# Liver proteome of wild-type male mice on a high-fat, high-fructose, high-cholesterol diet (rows 1–248 of 6464)

Livers were taken from wild-type male C57BL/6N mice fed a diet rich in fat, fructose and cholesterol for about four weeks. The mice had received a subcutaneous injection of saline vehicle two weeks before tissue collection. They are the untreated controls for an experiment that silences the liver acyl-CoA synthetase FATP5 (Slc27a5).

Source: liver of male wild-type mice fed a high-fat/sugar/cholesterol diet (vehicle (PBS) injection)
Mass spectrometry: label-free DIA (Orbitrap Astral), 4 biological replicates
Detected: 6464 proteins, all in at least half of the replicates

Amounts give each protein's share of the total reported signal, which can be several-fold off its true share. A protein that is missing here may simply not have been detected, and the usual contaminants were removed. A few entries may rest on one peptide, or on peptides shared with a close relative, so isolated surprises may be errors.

rank,gene,name,share (ppm),seen_in
1,Hbb-bs,Beta-globin,46000,4/4
2,Hba,Hemoglobin subunit alpha,29000,4/4
3,Fabp1,"Fatty acid-binding protein, liver",17000,4/4
4,Cps1,"Carbamoyl-phosphate synthase [ammonia], mitochondrial",16000,4/4
5,Aldob,Fructose-bisphosphate aldolase B,12000,4/4
6,Ca3,Carbonic anhydrase 3,12000,4/4
7,Ass1,Argininosuccinate synthase,11000,4/4
8,Bhmt2,S-methylmethionine--homocysteine S-methyltransferase BHMT2,10000,4/4
9,Gstp1,Glutathione S-transferase P 1,10000,4/4
10,Bhmt,Betaine--homocysteine S-methyltransferase 1,9800,4/4
11,H2ac4/H2ac6/H2ac7/…,Histone H2A type 1-B,9700,4/4
12,Acaa2,"3-ketoacyl-CoA thiolase, mitochondrial",8800,4/4
13,Gapdh,Glyceraldehyde-3-phosphate dehydrogenase,8100,4/4
14,Alb,Albumin,7600,4/4
15,Scp2,Sterol carrier protein 2,7200,4/4
16,Arg1,Arginase-1,6800,4/4
17,Atp5f1a,"ATP synthase F(1) complex subunit alpha, mitochondrial",6700,4/4
18,Actb,"Actin, cytoplasmic 1",6700,4/4
19,Sod1,Superoxide dismutase [Cu-Zn],6600,4/4
20,Hmgcs2,"Hydroxymethylglutaryl-CoA synthase, mitochondrial",6500,4/4
21,Gstm2,Glutathione S-transferase Mu 2,6100,4/4
22,Eef1a1,Elongation factor 1-alpha 1,6000,4/4
23,Gsta3,Glutathione S-transferase A3,6000,4/4
24,Adh1,Alcohol dehydrogenase 1,5600,4/4
25,Atp5f1b,"ATP synthase F(1) complex catalytic subunit beta, mitochondrial",5500,4/4
26,Fbp1,"Fructose-1,6-bisphosphatase 1",5300,4/4
27,Selenbp2,Selenium-binding protein 2,5300,4/4
28,Prdx1,Peroxiredoxin-1,5100,4/4
29,Glud1,"Glutamate dehydrogenase 1, mitochondrial",4500,4/4
30,Uox,Uricase,4400,4/4
31,Mdh1,"Malate dehydrogenase, cytoplasmic",4400,4/4
32,Aldh2,"Aldehyde dehydrogenase, mitochondrial",4300,4/4
33,Gnmt,Glycine N-methyltransferase,4300,4/4
34,Cat,Catalase,4300,4/4
35,Ahcy,Adenosylhomocysteinase,4200,4/4
36,Rgn,Regucalcin,4200,4/4
37,Rida,2-iminobutanoate/2-iminopropanoate deaminase,4100,4/4
38,Hspe1,"10 kDa heat shock protein, mitochondrial",3900,4/4
39,Eno1,Alpha-enolase,3800,4/4
40,Akr1c6,Estradiol 17 beta-dehydrogenase 5,3800,4/4
41,Ddt,D-dopachrome decarboxylase,3800,4/4
42,Sord,Sorbitol dehydrogenase,3700,4/4
43,Ldha,L-lactate dehydrogenase A chain,3600,4/4
44,Cyb5a,Cytochrome b5,3600,4/4
45,Got2,"Aspartate aminotransferase, mitochondrial",3500,4/4
46,Mgst1,Microsomal glutathione S-transferase 1,3500,4/4
47,Dbi,Acyl-CoA-binding protein,3400,4/4
48,Hspd1,"60 kDa heat shock protein, mitochondrial",3400,4/4
49,Fah,Fumarylacetoacetase,3400,4/4
50,Gstm1,Glutathione S-transferase Mu 1,3400,4/4
51,Ces3a,Carboxylesterase 3A,3300,4/4
52,Gpx1,Glutathione peroxidase 1,3200,4/4
53,Etfb,Electron transfer flavoprotein subunit beta,3200,4/4
54,Otc,"Ornithine transcarbamylase, mitochondrial",3100,4/4
55,Aldh1l1,Cytosolic 10-formyltetrahydrofolate dehydrogenase,3100,4/4
56,Krt19,"Keratin, type I cytoskeletal 19",3100,4/4
57,P4hb,Protein disulfide-isomerase,3000,4/4
58,Hspa2,Heat shock-related 70 kDa protein 2,3000,4/4
59,Hspa5,Endoplasmic reticulum chaperone BiP,3000,4/4
60,Hsp90ab1,Heat shock protein HSP 90-beta,2900,4/4
61,Slc25a5,ADP/ATP translocase 2,2900,4/4
62,Etfa,"Electron transfer flavoprotein subunit alpha, mitochondrial",2800,4/4
63,Krt8,"Keratin, type II cytoskeletal 8",2700,4/4
64,Prdx6,Peroxiredoxin-6,2700,4/4
65,Txn,Thioredoxin,2700,4/4
66,H4c1,Histone H4,2700,4/4
67,Aldh1a1,Aldehyde dehydrogenase 1A1,2600,4/4
68,Krt18,"Keratin, type I cytoskeletal 18",2600,4/4
69,Hspa8,Heat shock cognate 71 kDa protein,2600,4/4
70,Aldh1a7,"Aldehyde dehydrogenase, cytosolic 1",2500,4/4
71,Gstm3,Glutathione S-transferase Mu 3,2500,4/4
72,Tkfc,Triokinase/FMN cyclase,2400,4/4
73,Ces1c,Carboxylesterase 1C,2400,4/4
74,Mdh2,"Malate dehydrogenase, mitochondrial",2300,4/4
75,Glul,Glutamine synthetase,2300,4/4
76,Apoa1,Apolipoprotein A-I,2300,4/4
77,Ephx2,Bifunctional epoxide hydrolase 2,2300,4/4
78,Ndufa4,Cytochrome c oxidase subunit NDUFA4,2200,4/4
79,Acat1,"Acetyl-CoA acetyltransferase, mitochondrial",2200,4/4
80,Hspa9,"Stress-70 protein, mitochondrial",2200,4/4
81,Hpd,4-hydroxyphenylpyruvate dioxygenase,2200,4/4
82,Cox4i1,"Cytochrome c oxidase subunit 4 isoform 1, mitochondrial",2200,4/4
83,Ppia,Peptidyl-prolyl cis-trans isomerase A,2100,4/4
84,Hsp90b1,Endoplasmin,2100,4/4
85,Inmt,Indolethylamine N-methyltransferase,2100,4/4
86,Aldh6a1,"Methylmalonate-semialdehyde/malonate-semialdehyde dehydrogenase [acylating], mitochondrial",2100,4/4
87,Prdx5,"Peroxiredoxin-5, mitochondrial",2000,4/4
88,Glo1,Lactoylglutathione lyase,2000,4/4
89,Calr,Calreticulin,2000,4/4
90,Pc,"Pyruvate carboxylase, mitochondrial",2000,4/4
91,Pdia3,Protein disulfide-isomerase A3,1900,4/4
92,Ugt2b17,UDP-glucuronosyltransferase 2B17,1900,4/4
93,Idh1,Isocitrate dehydrogenase [NADP] cytoplasmic,1900,4/4
94,Asl,Argininosuccinate lyase,1900,4/4
95,Mtco2,Cytochrome c oxidase subunit 2,1900,4/4
96,Rplp2,Large ribosomal subunit protein P2,1800,4/4
97,Mat1a,S-adenosylmethionine synthase isoform type-1,1800,4/4
98,Fmo5,Flavin-containing monooxygenase 5,1800,4/4
99,Aldh1b1,"Aldehyde dehydrogenase X, mitochondrial",1800,4/4
100,Aldh4a1,"Delta-1-pyrroline-5-carboxylate dehydrogenase, mitochondrial",1800,4/4
101,Gstz1,Maleylacetoacetate isomerase,1700,4/4
102,Acaa1b,"3-ketoacyl-CoA thiolase B, peroxisomal",1700,4/4
103,Decr1,"2,4-dienoyl-CoA reductase [(3E)-enoyl-CoA-producing], mitochondrial",1700,4/4
104,Atp5po,"ATP synthase peripheral stalk subunit OSCP, mitochondrial",1700,4/4
105,Pcbd1,Pterin-4-alpha-carbinolamine dehydratase,1600,4/4
106,Nme2,Nucleoside diphosphate kinase B,1600,4/4
107,Tpi1,Triosephosphate isomerase,1600,4/4
108,Hadh,"Hydroxyacyl-coenzyme A dehydrogenase, mitochondrial",1600,4/4
109,Tst,Thiosulfate sulfurtransferase,1600,4/4
110,Ces1d,Carboxylesterase 1D,1600,4/4
111,Pgk1,Phosphoglycerate kinase 1,1600,4/4
112,Cox6c,Cytochrome c oxidase subunit 6C,1600,4/4
113,H3-5/H3-3a,Histone H3.3C,1500,2/4
114,Acadm,"Medium-chain specific acyl-CoA dehydrogenase, mitochondrial",1500,4/4
115,Pah,Phenylalanine-4-hydroxylase,1500,4/4
116,Cox5b,"Cytochrome c oxidase subunit 5B, mitochondrial",1400,4/4
117,Cyp2e1,Cytochrome P450 2E1,1400,4/4
118,Vim,Vimentin,1400,4/4
119,Pygl,"Glycogen phosphorylase, liver form",1400,4/4
120,Sardh,"Sarcosine dehydrogenase, mitochondrial",1400,4/4
121,Adk,Adenosine kinase,1400,4/4
122,Hadha,"Trifunctional enzyme subunit alpha, mitochondrial",1400,4/4
123,Hsd17b4,Peroxisomal multifunctional enzyme type 2,1400,4/4
124,Eci1,"Enoyl-CoA delta isomerase 1, mitochondrial",1400,4/4
125,Aldh7a1,Alpha-aminoadipic semialdehyde dehydrogenase,1400,4/4
126,Grhpr,Glyoxylate reductase/hydroxypyruvate reductase,1400,4/4
127,Cyp2d10,Cytochrome P450 2D10,1300,4/4
128,Atp5me,"ATP synthase F(0) complex subunit e, mitochondrial",1300,4/4
129,Suclg1,"Succinate--CoA ligase [ADP/GDP-forming] subunit alpha, mitochondrial",1300,4/4
130,Ehhadh,Peroxisomal bifunctional enzyme,1300,4/4
131,Mup20,Major urinary protein 20,1300,4/4
132,Atp5pd,"ATP synthase peripheral stalk subunit d, mitochondrial",1300,4/4
133,Mtarc2,Mitochondrial amidoxime reducing component 2,1300,4/4
134,Pklr,Pyruvate kinase PKLR,1300,4/4
135,Acsl1,Long-chain-fatty-acid--CoA ligase 1,1300,4/4
136,Hnrnpa2b1,Heterogeneous nuclear ribonucleoproteins A2/B1,1300,4/4
137,Cycs,"Cytochrome c, somatic",1300,4/4
138,Gpd1,"Glycerol-3-phosphate dehydrogenase [NAD(+)], cytoplasmic",1200,4/4
139,Rdh7,Retinol dehydrogenase 7,1200,4/4
140,Hadhb,"Trifunctional enzyme subunit beta, mitochondrial",1200,4/4
141,Psap,Prosaposin,1200,4/4
142,Uqcrc1,"Cytochrome b-c1 complex subunit 1, mitochondrial",1200,4/4
143,Ugt1a9,UDP-glucuronosyltransferase 1A9,1200,4/4
144,Aco2,"Aconitate hydratase, mitochondrial",1200,4/4
145,Akr1a1,Aldo-keto reductase family 1 member A1,1200,4/4
146,Mif,Macrophage migration inhibitory factor,1200,4/4
147,Park7,Parkinson disease protein 7 homolog,1200,4/4
148,Dmgdh,"Dimethylglycine dehydrogenase, mitochondrial",1200,4/4
149,Apoe,Apolipoprotein E,1200,4/4
150,Lap3,Cytosol aminopeptidase,1200,4/4
151,Rpsa,Small ribosomal subunit protein uS2,1200,4/4
152,Adh5,Alcohol dehydrogenase class-3,1200,4/4
153,Ces1f,Carboxylesterase 1F,1200,4/4
154,Ywhab,14-3-3 protein beta/alpha,1100,4/4
155,Acat2,"Acetyl-CoA acetyltransferase, cytosolic",1100,4/4
156,Uroc1,Urocanate hydratase,1100,4/4
157,Abhd14b,Putative protein-lysine deacylase ABHD14B,1100,4/4
158,Haao,"3-hydroxyanthranilate 3,4-dioxygenase",1100,4/4
159,Got1,"Aspartate aminotransferase, cytoplasmic",1100,4/4
160,Pgrmc1,Membrane-associated progesterone receptor component 1,1100,4/4
161,Cfl1,Cofilin-1,1100,4/4
162,Uqcrfs1,"Cytochrome b-c1 complex subunit Rieske, mitochondrial",1100,4/4
163,Phb1,Prohibitin 1,1100,4/4
164,Echs1,"Enoyl-CoA hydratase, mitochondrial",1100,4/4
165,Ftcd,Formimidoyltransferase-cyclodeaminase,1100,4/4
166,Ndrg2,Protein NDRG2,1100,4/4
167,Pfn1,Profilin-1,1100,4/4
168,Slc25a4,ADP/ATP translocase 1,1100,4/4
169,H1-3,Histone H1.3,1100,4/4
170,Atp5f1d,"ATP synthase F(1) complex subunit delta, mitochondrial",1100,4/4
171,Rpl12,Large ribosomal subunit protein uL11,1100,4/4
172,Rdh16,Retinol dehydrogenase 16,1100,4/4
173,Cyp2d9,Cytochrome P450 2D9,1100,4/4
174,Rps25,Small ribosomal subunit protein eS25,1100,4/4
175,Pdia6,Protein disulfide-isomerase A6,1100,4/4
176,Hibadh,"3-hydroxyisobutyrate dehydrogenase, mitochondrial",1000,4/4
177,Suclg2,"Succinate--CoA ligase [GDP-forming] subunit beta, mitochondrial",1000,4/4
178,Eef2,Elongation factor 2,1000,4/4
179,Atp5pf,"ATP synthase peripheral stalk subunit F6, mitochondrial",1000,4/4
180,Mat2a,S-adenosylmethionine synthase isoform type-2,1000,4/4
181,Ftl1,Ferritin light chain 1,1000,4/4
182,Acox1,Peroxisomal acyl-coenzyme A oxidase 1,1000,4/4
183,Atp5pb,"ATP synthase peripheral stalk subunit b, mitochondrial",1000,4/4
184,Ptms,Parathymosin,1000,4/4
185,Aldh3a2,Aldehyde dehydrogenase family 3 member A2,1000,4/4
186,Pebp1,Phosphatidylethanolamine-binding protein 1,1000,4/4
187,Tubb4b,Tubulin beta-4B chain,990,4/4
188,Aldh9a1,4-trimethylaminobutyraldehyde dehydrogenase,990,4/4
189,Acsm1,"Acyl-coenzyme A synthetase ACSM1, mitochondrial",990,4/4
190,Slc25a3,Solute carrier family 25 member 3,980,4/4
191,Pbld2,Phenazine biosynthesis-like domain-containing protein 2,980,4/4
192,Ppa1,Inorganic pyrophosphatase,970,4/4
193,Cox5a,"Cytochrome c oxidase subunit 5A, mitochondrial",970,4/4
194,Cyb5r3,NADH-cytochrome b5 reductase 3,970,4/4
195,Hint1,Adenosine 5'-monophosphoramidase HINT1,960,4/4
196,Reep6,Receptor expression-enhancing protein 6,950,4/4
197,Slc27a2,Long-chain fatty acid transport protein 2,940,4/4
198,Stard10,START domain-containing protein 10,930,4/4
199,Aass,"Alpha-aminoadipic semialdehyde synthase, mitochondrial",910,4/4
200,Sdhb,"Succinate dehydrogenase [ubiquinone] iron-sulfur subunit, mitochondrial",910,4/4
201,Ywhaz,14-3-3 protein zeta/delta,910,4/4
202,Acsl5,Long-chain-fatty-acid--CoA ligase 5,900,4/4
203,Ak2,"Adenylate kinase 2, mitochondrial",900,4/4
204,Nipsnap1,Protein NipSnap homolog 1,900,4/4
205,Ctsd,Cathepsin D,890,4/4
206,Ugp2,UTP--glucose-1-phosphate uridylyltransferase,890,4/4
207,Etfdh,"Electron transfer flavoprotein-ubiquinone oxidoreductase, mitochondrial",880,4/4
208,Fasn,Fatty acid synthase,880,4/4
209,Acads,"Short-chain specific acyl-CoA dehydrogenase, mitochondrial",870,4/4
210,Cyp3a11,Cytochrome P450 3A11,870,4/4
211,Cox6b1,Cytochrome c oxidase subunit 6B1,870,4/4
212,Atp5f1c,"ATP synthase F(1) complex subunit gamma, mitochondrial",860,4/4
213,Sod2,"Superoxide dismutase [Mn], mitochondrial",850,4/4
214,Gpt,Alanine aminotransferase 1,850,4/4
215,Ppib,Peptidyl-prolyl cis-trans isomerase B,840,4/4
216,Tf,Serotransferrin,840,4/4
217,Ttc36,Tetratricopeptide repeat protein 36,840,4/4
218,Gcdh,"Glutaryl-CoA dehydrogenase, mitochondrial",840,4/4
219,Bphl,Serine hydrolase BPHL,840,4/4
220,H1-4,Histone H1.4,830,4/4
221,Fh,"Fumarate hydratase, mitochondrial",830,4/4
222,Uqcrc2,"Cytochrome b-c1 complex subunit 2, mitochondrial",830,4/4
223,Aldh8a1,2-aminomuconic semialdehyde dehydrogenase,830,4/4
224,Cth,Cystathionine gamma-lyase,830,4/4
225,Esd,S-formylglutathione hydrolase,830,4/4
226,Rpl6,Large ribosomal subunit protein eL6,820,4/4
227,Acadl,"Long-chain specific acyl-CoA dehydrogenase, mitochondrial",820,4/4
228,Bdh1,"D-beta-hydroxybutyrate dehydrogenase, mitochondrial",820,4/4
229,Rps14,Small ribosomal subunit protein uS11,820,4/4
230,Rps19,Small ribosomal subunit protein eS19,810,4/4
231,Slc25a13,"Electrogenic aspartate/glutamate antiporter SLC25A13, mitochondrial",810,4/4
232,Actg1,"Actin, cytoplasmic 2",810,4/4
233,Rps8,Small ribosomal subunit protein eS8,810,4/4
234,Urah,5-hydroxyisourate hydrolase,800,4/4
235,Qdpr,Dihydropteridine reductase,800,4/4
236,Atp5mf,"ATP synthase F(0) complex subunit f, mitochondrial",800,4/4
237,Khk,Ketohexokinase,800,4/4
238,Anxa5,Annexin A5,790,4/4
239,Serpina1d,Alpha-1-antitrypsin 1-4,790,4/4
240,Ttr,Transthyretin,790,4/4
241,Sdha,"Succinate dehydrogenase [ubiquinone] flavoprotein subunit, mitochondrial",780,4/4
242,Akr1c14,3-alpha-hydroxysteroid dehydrogenase type 1,770,4/4
243,Serpina3k,Serine protease inhibitor A3K,770,4/4
244,Cs,"Citrate synthase, mitochondrial",770,4/4
245,Rps27a,Ubiquitin-ribosomal protein eS31 fusion protein,760,4/4
246,Uba1,Ubiquitin-like modifier-activating enzyme 1,760,4/4
247,Rplp0,Large ribosomal subunit protein uL10,760,4/4
248,Mthfd1,"C-1-tetrahydrofolate synthase, cytoplasmic",750,4/4

Urea-cycle enzymes (Cps1, Ass1, Arg1), methionine-cycle enzymes (Bhmt, Bhmt2, Gnmt, Ahcy) and liver fatty acid-binding protein rank high, as expected for hepatocytes. Hemoglobin chains lead the list because liver holds a lot of blood.